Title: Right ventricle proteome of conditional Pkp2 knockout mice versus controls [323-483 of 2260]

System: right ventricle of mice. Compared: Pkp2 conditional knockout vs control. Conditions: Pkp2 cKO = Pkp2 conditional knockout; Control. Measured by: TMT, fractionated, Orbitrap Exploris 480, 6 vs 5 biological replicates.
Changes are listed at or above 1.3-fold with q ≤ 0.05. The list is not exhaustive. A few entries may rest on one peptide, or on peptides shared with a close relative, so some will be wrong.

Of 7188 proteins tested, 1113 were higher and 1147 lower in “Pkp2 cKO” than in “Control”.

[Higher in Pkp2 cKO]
{"symbol": "Hck", "name": "Tyrosine-protein kinase HCK", "factor": "1.9x", "consistent replicates": "6/6"}
{"symbol": "Lrrc59", "name": "Leucine-rich repeat-containing protein 59", "factor": "1.9x", "consistent replicates": "6/6"}
{"symbol": "Nek3", "name": "Serine/threonine-protein kinase Nek3", "factor": "1.9x", "consistent replicates": "6/6"}
{"symbol": "Hbb-b1", "name": "Hemoglobin subunit beta-1", "factor": "1.9x", "consistent replicates": "6/6"}
{"symbol": "Anxa5", "name": "Annexin A5", "factor": "1.9x", "consistent replicates": "6/6"}
{"symbol": "Ifitm2", "name": "Interferon-induced transmembrane protein 2", "factor": "1.9x", "consistent replicates": "6/6"}
{"symbol": "Selenof", "name": "Selenoprotein F", "factor": "1.9x", "consistent replicates": "6/6"}
{"symbol": "Rtn4", "name": "Reticulon-4", "factor": "1.9x", "consistent replicates": "6/6"}
{"symbol": "Ess2", "name": "Splicing factor ESS-2 homolog", "factor": "1.9x", "consistent replicates": "6/6"}
{"symbol": "Ptx3", "name": "Pentraxin-related protein PTX3", "factor": "1.9x", "consistent replicates": "5/6"}
{"symbol": "Fbln2", "name": "Fibulin-2", "factor": "1.9x", "consistent replicates": "6/6"}
{"symbol": "Gsn", "name": "Gelsolin", "factor": "1.9x", "consistent replicates": "6/6"}
{"symbol": "Ttc9", "name": "Tetratricopeptide repeat protein 9A", "factor": "1.9x", "consistent replicates": "6/6"}
{"symbol": "Pcna", "name": "Proliferating cell nuclear antigen", "factor": "1.9x", "consistent replicates": "6/6"}
{"symbol": "Gmfg", "name": "Glia maturation factor gamma", "factor": "1.9x", "consistent replicates": "6/6"}
{"symbol": "Col14a1", "name": "Collagen alpha-1(XIV) chain", "factor": "1.9x", "consistent replicates": "6/6"}
{"symbol": "Sh3bgrl3", "name": "SH3 domain-binding glutamic acid-rich-like protein 3", "factor": "1.9x", "consistent replicates": "6/6"}
{"symbol": "Vta1", "name": "Vacuolar protein sorting-associated protein VTA1 homolog", "factor": "1.9x", "consistent replicates": "6/6"}
{"symbol": "Itih1", "name": "Inter-alpha-trypsin inhibitor heavy chain H1", "factor": "1.9x", "consistent replicates": "6/6"}
{"symbol": "Pdia4", "name": "Protein disulfide-isomerase A4", "factor": "1.9x", "consistent replicates": "6/6"}
{"symbol": "Man2a1", "name": "Alpha-mannosidase 2", "factor": "1.9x", "consistent replicates": "6/6"}
{"symbol": "Mcfd2", "name": "Multiple coagulation factor deficiency protein 2 homolog", "factor": "1.9x", "consistent replicates": "6/6"}
{"symbol": "Lsp1", "name": "Lymphocyte-specific protein 1", "factor": "1.9x", "consistent replicates": "6/6"}
{"symbol": "Cd74", "name": "H-2 class II histocompatibility antigen gamma chain", "factor": "1.9x", "consistent replicates": "6/6"}
{"symbol": "Mtpn", "name": "Myotrophin", "factor": "1.8x", "consistent replicates": "6/6"}
{"symbol": "C1qc", "name": "Complement C1q subcomponent subunit C", "factor": "1.8x", "consistent replicates": "6/6"}
{"symbol": "Prnd", "name": "Prion-like protein doppel", "factor": "1.8x", "consistent replicates": "6/6"}
{"symbol": "Rbpj", "name": "Recombining binding protein suppressor of hairless", "factor": "1.8x", "consistent replicates": "6/6"}
{"symbol": "Serpina3k", "name": "Serine protease inhibitor A3K", "factor": "1.8x", "consistent replicates": "6/6"}
{"symbol": "P4ha1", "name": "Prolyl 4-hydroxylase subunit alpha-1", "factor": "1.8x", "consistent replicates": "6/6"}
{"symbol": "Niban1", "name": "Protein Niban 1", "factor": "1.8x", "consistent replicates": "6/6"}
{"symbol": "Cks1b", "name": "Cyclin-dependent kinases regulatory subunit 1", "factor": "1.8x", "consistent replicates": "6/6"}
{"symbol": "Hcfc2", "name": "Host cell factor 2", "factor": "1.8x", "consistent replicates": "5/6"}
{"symbol": "Arpc3", "name": "Actin-related protein 2/3 complex subunit 3", "factor": "1.8x", "consistent replicates": "6/6"}
{"symbol": "Rnaseh2b", "name": "Ribonuclease H2 subunit B", "factor": "1.8x", "consistent replicates": "6/6"}
{"symbol": "Sash3", "name": "SAM and SH3 domain-containing protein 3", "factor": "1.8x", "consistent replicates": "6/6"}
{"symbol": "Arfgap3", "name": "ADP-ribosylation factor GTPase-activating protein 3", "factor": "1.8x", "consistent replicates": "6/6"}
{"symbol": "Tbca", "name": "Tubulin-specific chaperone A", "factor": "1.8x", "consistent replicates": "6/6"}
{"symbol": "Fkbp10", "name": "Peptidyl-prolyl cis-trans isomerase FKBP10", "factor": "1.8x", "consistent replicates": "6/6"}
{"symbol": "Pls3", "name": "Plastin-3", "factor": "1.8x", "consistent replicates": "6/6"}
{"symbol": "Apoa2", "name": "Apolipoprotein A-II", "factor": "1.8x", "consistent replicates": "6/6"}
{"symbol": "Sgce", "name": "Epsilon-sarcoglycan", "factor": "1.8x", "consistent replicates": "6/6"}
{"symbol": "Nle1", "name": "Notchless protein homolog 1", "factor": "1.8x", "consistent replicates": "6/6"}
{"symbol": "Mcemp1", "name": "Mast cell-expressed membrane protein 1", "factor": "1.8x", "consistent replicates": "5/6"}
{"symbol": "Tkt", "name": "Transketolase", "factor": "1.8x", "consistent replicates": "6/6"}
{"symbol": "Ano6", "name": "Anoctamin-6", "factor": "1.8x", "consistent replicates": "6/6"}
{"symbol": "Rab43", "name": "Ras-related protein Rab-43", "factor": "1.8x", "consistent replicates": "6/6"}
{"symbol": "Rpn1", "name": "Dolichyl-diphosphooligosaccharide--protein glycosyltransferase subunit 1", "factor": "1.8x", "consistent replicates": "6/6"}
{"symbol": "Pip4k2a", "name": "Phosphatidylinositol 5-phosphate 4-kinase type-2 alpha", "factor": "1.8x", "consistent replicates": "6/6"}
{"symbol": "Mre11", "name": "Double-strand break repair protein MRE11", "factor": "1.8x", "consistent replicates": "6/6"}
{"symbol": "Erp29", "name": "Endoplasmic reticulum resident protein 29", "factor": "1.8x", "consistent replicates": "6/6"}
{"symbol": "Npm1", "name": "Nucleophosmin", "factor": "1.8x", "consistent replicates": "6/6"}
{"symbol": "Rc3h1", "name": "Roquin-1", "factor": "1.8x", "consistent replicates": "6/6"}
{"symbol": "Cd84", "name": "SLAM family member 5", "factor": "1.8x", "consistent replicates": "6/6"}
{"symbol": "Snrpd2", "name": "Small nuclear ribonucleoprotein Sm D2", "factor": "1.8x", "consistent replicates": "6/6"}
{"symbol": "Naga", "name": "Alpha-N-acetylgalactosaminidase", "factor": "1.8x", "consistent replicates": "6/6"}
{"symbol": "Rbp1", "name": "Retinol-binding protein 1", "factor": "1.8x", "consistent replicates": "6/6"}
{"symbol": "Rnaseh2c", "name": "Ribonuclease H2 subunit C", "factor": "1.8x", "consistent replicates": "6/6"}
{"symbol": "Rpl3", "name": "Large ribosomal subunit protein uL3", "factor": "1.8x", "consistent replicates": "6/6"}
{"symbol": "Ppib", "name": "Peptidyl-prolyl cis-trans isomerase B", "factor": "1.8x", "consistent replicates": "6/6"}
{"symbol": "Ssr3", "name": "Translocon-associated protein subunit gamma", "factor": "1.8x", "consistent replicates": "6/6"}
{"symbol": "Cdk2ap1", "name": "Cyclin-dependent kinase 2-associated protein 1", "factor": "1.8x", "consistent replicates": "6/6"}
{"symbol": "Ywhab", "name": "14-3-3 protein beta/alpha", "factor": "1.8x", "consistent replicates": "6/6"}
{"symbol": "Hnrnpa2b1", "name": "Heterogeneous nuclear ribonucleoproteins A2/B1", "factor": "1.8x", "consistent replicates": "6/6"}
{"symbol": "Aldh18a1", "name": "Delta-1-pyrroline-5-carboxylate synthase", "factor": "1.8x", "consistent replicates": "6/6"}
{"symbol": "Itgal", "name": "Integrin alpha-L", "factor": "1.8x", "consistent replicates": "6/6"}
{"symbol": "Capg", "name": "Macrophage-capping protein", "factor": "1.8x", "consistent replicates": "6/6"}
{"symbol": "Ncf1", "name": "Neutrophil cytosol factor 1", "factor": "1.8x", "consistent replicates": "6/6"}
{"symbol": "Sarnp", "name": "SAP domain-containing ribonucleoprotein", "factor": "1.8x", "consistent replicates": "6/6"}
{"symbol": "Nucb2", "name": "Nucleobindin-2", "factor": "1.8x", "consistent replicates": "6/6"}
{"symbol": "Ppia", "name": "Peptidyl-prolyl cis-trans isomerase A", "factor": "1.8x", "consistent replicates": "6/6"}
{"symbol": "Coa5", "name": "Cytochrome c oxidase assembly factor 5", "factor": "1.8x", "consistent replicates": "6/6"}
{"symbol": "Chi3l1", "name": "Chitinase-3-like protein 1", "factor": "1.8x", "consistent replicates": "5/6"}
{"symbol": "Ddx21", "name": "Nucleolar RNA helicase 2", "factor": "1.8x", "consistent replicates": "6/6"}
{"symbol": "Ccn2", "name": "CCN family member 2", "factor": "1.8x", "consistent replicates": "6/6"}
{"symbol": "Cd44", "name": "CD44 antigen", "factor": "1.8x", "consistent replicates": "6/6"}
{"symbol": "Tpm3", "name": "Tropomyosin alpha-3 chain", "factor": "1.8x", "consistent replicates": "6/6"}
{"symbol": "Galns", "name": "N-acetylgalactosamine-6-sulfatase", "factor": "1.8x", "consistent replicates": "6/6"}
{"symbol": "Dbn1", "name": "Drebrin", "factor": "1.8x", "consistent replicates": "6/6"}
{"symbol": "Pik3ap1", "name": "Phosphoinositide 3-kinase adapter protein 1", "factor": "1.8x", "consistent replicates": "6/6"}
{"symbol": "Evl", "name": "Ena/VASP-like protein", "factor": "1.8x", "consistent replicates": "6/6"}

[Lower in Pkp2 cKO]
{"gene": "Uqcr10", "protein name": "Cytochrome b-c1 complex subunit 9", "factor": "1.8x", "consistent replicates": "6/6"}
{"gene": "Arhgef15", "protein name": "Rho guanine nucleotide exchange factor 15", "factor": "1.8x", "consistent replicates": "6/6"}
{"gene": "Mrpl55", "protein name": "Large ribosomal subunit protein mL55", "factor": "1.8x", "consistent replicates": "6/6"}
{"gene": "Mccc2", "protein name": "Methylcrotonoyl-CoA carboxylase beta chain, mitochondrial", "factor": "1.8x", "consistent replicates": "6/6"}
{"gene": "Ndufa6", "protein name": "NADH dehydrogenase [ubiquinone] 1 alpha subcomplex subunit 6", "factor": "1.8x", "consistent replicates": "6/6"}
{"gene": "Coq6", "protein name": "Ubiquinone biosynthesis monooxygenase COQ6, mitochondrial", "factor": "1.8x", "consistent replicates": "6/6"}
{"gene": "Ndufb3", "protein name": "NADH dehydrogenase [ubiquinone] 1 beta subcomplex subunit 3", "factor": "1.8x", "consistent replicates": "6/6"}
{"gene": "Derpc", "protein name": "Decreased expression in renal and prostate cancer protein", "factor": "1.8x", "consistent replicates": "6/6"}
{"gene": "Apobec2", "protein name": "C->U-editing enzyme APOBEC-2", "factor": "1.8x", "consistent replicates": "6/6"}
{"gene": "Ndufb5", "protein name": "NADH dehydrogenase [ubiquinone] 1 beta subcomplex subunit 5, mitochondrial", "factor": "1.8x", "consistent replicates": "6/6"}
{"gene": "Hsdl2", "protein name": "Hydroxysteroid dehydrogenase-like protein 2", "factor": "1.8x", "consistent replicates": "6/6"}
{"gene": "Alkbh7", "protein name": "Alpha-ketoglutarate-dependent dioxygenase alkB homolog 7, mitochondrial", "factor": "1.8x", "consistent replicates": "6/6"}
{"gene": "Slirp", "protein name": "SRA stem-loop-interacting RNA-binding protein, mitochondrial", "factor": "1.8x", "consistent replicates": "6/6"}
{"gene": "Txnip", "protein name": "Thioredoxin-interacting protein", "factor": "1.8x", "consistent replicates": "6/6"}
{"gene": "Acadm", "protein name": "Medium-chain specific acyl-CoA dehydrogenase, mitochondrial", "factor": "1.8x", "consistent replicates": "6/6"}
{"gene": "Tpd52l1", "protein name": "Tumor protein D53", "factor": "1.8x", "consistent replicates": "6/6"}
{"gene": "Opa3", "protein name": "Optic atrophy 3 protein homolog", "factor": "1.8x", "consistent replicates": "6/6"}
{"gene": "Ndufb1", "protein name": "NADH dehydrogenase [ubiquinone] 1 beta subcomplex subunit 1", "factor": "1.8x", "consistent replicates": "6/6"}
{"gene": "Armc10", "protein name": "Armadillo repeat-containing protein 10", "factor": "1.8x", "consistent replicates": "6/6"}
{"gene": "Mtnd4", "protein name": "NADH-ubiquinone oxidoreductase chain 4", "factor": "1.8x", "consistent replicates": "6/6"}
{"gene": "Chac2", "protein name": "Putative glutathione-specific gamma-glutamylcyclotransferase 2", "factor": "1.8x", "consistent replicates": "6/6"}
{"gene": "Timm17a", "protein name": "Mitochondrial import inner membrane translocase subunit Tim17-A", "factor": "1.8x", "consistent replicates": "6/6"}
{"gene": "Acot1", "protein name": "Acyl-coenzyme A thioesterase 1", "factor": "1.8x", "consistent replicates": "6/6"}
{"gene": "Ndufs6", "protein name": "NADH dehydrogenase [ubiquinone] iron-sulfur protein 6, mitochondrial", "factor": "1.8x", "consistent replicates": "6/6"}
{"gene": "B3GNT2", "protein name": "N-acetyllactosaminide beta-1,3-N-acetylglucosaminyltransferase 2", "factor": "1.8x", "consistent replicates": "6/6"}
{"gene": "Atp5pf", "protein name": "ATP synthase peripheral stalk subunit F6, mitochondrial", "factor": "1.8x", "consistent replicates": "6/6"}
{"gene": "Ndufab1", "protein name": "Acyl carrier protein, mitochondrial", "factor": "1.8x", "consistent replicates": "6/6"}
{"gene": "Atp5f1e", "protein name": "ATP synthase F(1) complex subunit epsilon, mitochondrial", "factor": "1.8x", "consistent replicates": "6/6"}
{"gene": "Atp5f1a", "protein name": "ATP synthase F(1) complex subunit alpha, mitochondrial", "factor": "1.8x", "consistent replicates": "6/6"}
{"gene": "Acaa2", "protein name": "3-ketoacyl-CoA thiolase, mitochondrial", "factor": "1.8x", "consistent replicates": "6/6"}
{"gene": "Mtnd5", "protein name": "NADH-ubiquinone oxidoreductase chain 5", "factor": "1.8x", "consistent replicates": "6/6"}
{"gene": "Cpt1b", "protein name": "Carnitine O-palmitoyltransferase 1, muscle isoform", "factor": "1.8x", "consistent replicates": "6/6"}
{"gene": "Nnt", "protein name": "NAD(P) transhydrogenase, mitochondrial", "factor": "1.8x", "consistent replicates": "6/6"}
{"gene": "Ndufs2", "protein name": "NADH dehydrogenase [ubiquinone] iron-sulfur protein 2, mitochondrial", "factor": "1.8x", "consistent replicates": "6/6"}
{"gene": "Sdhd", "protein name": "Succinate dehydrogenase [ubiquinone] cytochrome b small subunit, mitochondrial", "factor": "1.8x", "consistent replicates": "6/6"}
{"gene": "Ndufv2", "protein name": "NADH dehydrogenase [ubiquinone] flavoprotein 2, mitochondrial", "factor": "1.8x", "consistent replicates": "6/6"}
{"gene": "Mtx2", "protein name": "Metaxin-2", "factor": "1.8x", "consistent replicates": "6/6"}
{"gene": "Noc4l", "protein name": "Nucleolar complex protein 4 homolog", "factor": "1.8x", "consistent replicates": "6/6"}
{"gene": "Ptpmt1", "protein name": "Phosphatidylglycerophosphatase and protein-tyrosine phosphatase 1", "factor": "1.8x", "consistent replicates": "6/6"}
{"gene": "Fn3k", "protein name": "Fructosamine-3-kinase", "factor": "1.8x", "consistent replicates": "6/6"}
{"gene": "Sdr39u1", "protein name": "Epimerase family protein SDR39U1", "factor": "1.8x", "consistent replicates": "6/6"}
{"gene": "Pklr", "protein name": "Pyruvate kinase PKLR", "factor": "1.8x", "consistent replicates": "5/6"}
{"gene": "Jph2", "protein name": "Junctophilin-2", "factor": "1.8x", "consistent replicates": "6/6"}
{"gene": "Pdk1", "protein name": "[Pyruvate dehydrogenase (acetyl-transferring)] kinase isozyme 1, mitochondrial", "factor": "1.8x", "consistent replicates": "6/6"}
{"gene": "Hhatl", "protein name": "Protein-cysteine N-palmitoyltransferase HHAT-like protein", "factor": "1.8x", "consistent replicates": "6/6"}
{"gene": "Epm2a", "protein name": "Laforin", "factor": "1.8x", "consistent replicates": "6/6"}
{"gene": "Tmem205", "protein name": "Transmembrane protein 205", "factor": "1.8x", "consistent replicates": "5/6"}
{"gene": "Mpv17", "protein name": "Mitochondrial inner membrane protein Mpv17", "factor": "1.8x", "consistent replicates": "6/6"}
{"gene": "H2-Eb1", "protein name": "H-2 class II histocompatibility antigen, I-A beta chain", "factor": "1.8x", "consistent replicates": "6/6"}
{"gene": "Ift70b", "protein name": "Intraflagellar transport protein 70B", "factor": "1.8x", "consistent replicates": "6/6"}
{"gene": "Macrod1", "protein name": "ADP-ribose glycohydrolase MACROD1", "factor": "1.8x", "consistent replicates": "6/6"}
{"gene": "Znf521", "protein name": "Zinc finger protein 521", "factor": "1.8x", "consistent replicates": "6/6"}
{"gene": "Ddc", "protein name": "Aromatic-L-amino-acid decarboxylase", "factor": "1.8x", "consistent replicates": "6/6"}
{"gene": "Fitm1", "protein name": "Fat storage-inducing transmembrane protein 1", "factor": "1.8x", "consistent replicates": "6/6"}
{"gene": "Camk2a", "protein name": "Calcium/calmodulin-dependent protein kinase type II subunit alpha", "factor": "1.8x", "consistent replicates": "6/6"}
{"gene": "Ivd", "protein name": "Isovaleryl-CoA dehydrogenase, mitochondrial", "factor": "1.8x", "consistent replicates": "6/6"}
{"gene": "Cebpb", "protein name": "CCAAT/enhancer-binding protein beta", "factor": "1.8x", "consistent replicates": "6/6"}
{"gene": "Brd9", "protein name": "Bromodomain-containing protein 9", "factor": "1.8x", "consistent replicates": "6/6"}
{"gene": "Rnf207", "protein name": "RING finger protein 207", "factor": "1.7x", "consistent replicates": "6/6"}
{"gene": "Abcb8", "protein name": "Mitochondrial potassium channel ATP-binding subunit", "factor": "1.7x", "consistent replicates": "6/6"}
{"gene": "Sec31b", "protein name": "Protein transport protein Sec31B", "factor": "1.7x", "consistent replicates": "6/6"}
{"gene": "Ttc19", "protein name": "Tetratricopeptide repeat protein 19, mitochondrial", "factor": "1.7x", "consistent replicates": "6/6"}
{"gene": "Slc25a11", "protein name": "Mitochondrial 2-oxoglutarate/malate carrier protein", "factor": "1.7x", "consistent replicates": "6/6"}
{"gene": "Tnip1", "protein name": "TNFAIP3-interacting protein 1", "factor": "1.7x", "consistent replicates": "6/6"}
{"gene": "Tmem126a", "protein name": "Transmembrane protein 126A", "factor": "1.7x", "consistent replicates": "6/6"}
{"gene": "Ckmt2", "protein name": "Creatine kinase S-type, mitochondrial", "factor": "1.7x", "consistent replicates": "6/6"}
{"gene": "Tead4", "protein name": "Transcriptional enhancer factor TEF-3", "factor": "1.7x", "consistent replicates": "6/6"}
{"gene": "Eef1akmt1", "protein name": "EEF1A lysine methyltransferase 1", "factor": "1.7x", "consistent replicates": "5/6"}
{"gene": "Pxmp2", "protein name": "Peroxisomal membrane protein 2", "factor": "1.7x", "consistent replicates": "6/6"}
{"gene": "Abca2", "protein name": "ATP-binding cassette sub-family A member 2", "factor": "1.7x", "consistent replicates": "6/6"}
{"gene": "Fbp2", "protein name": "Fructose-1,6-bisphosphatase isozyme 2", "factor": "1.7x", "consistent replicates": "6/6"}
{"gene": "Ndufa1", "protein name": "NADH dehydrogenase [ubiquinone] 1 alpha subcomplex subunit 1", "factor": "1.7x", "consistent replicates": "5/6"}
{"gene": "Mrpl13", "protein name": "Large ribosomal subunit protein uL13m", "factor": "1.7x", "consistent replicates": "6/6"}
{"gene": "Dbt", "protein name": "Lipoamide acyltransferase component of branched-chain alpha-keto acid dehydrogenase complex, mitochondrial", "factor": "1.7x", "consistent replicates": "6/6"}
{"gene": "Msrb2", "protein name": "Methionine-R-sulfoxide reductase B2, mitochondrial", "factor": "1.7x", "consistent replicates": "6/6"}
{"gene": "Mief2", "protein name": "Mitochondrial dynamics protein MID49", "factor": "1.7x", "consistent replicates": "6/6"}
{"gene": "Lyrm1", "protein name": "LYR motif-containing protein 1", "factor": "1.7x", "consistent replicates": "6/6"}
{"gene": "Crat", "protein name": "Carnitine O-acetyltransferase", "factor": "1.7x", "consistent replicates": "6/6"}
{"gene": "Mrpl34", "protein name": "Large ribosomal subunit protein bL34m", "factor": "1.7x", "consistent replicates": "6/6"}
{"gene": "Perm1", "protein name": "PGC-1 and ERR-induced regulator in muscle protein 1", "factor": "1.7x", "consistent replicates": "6/6"}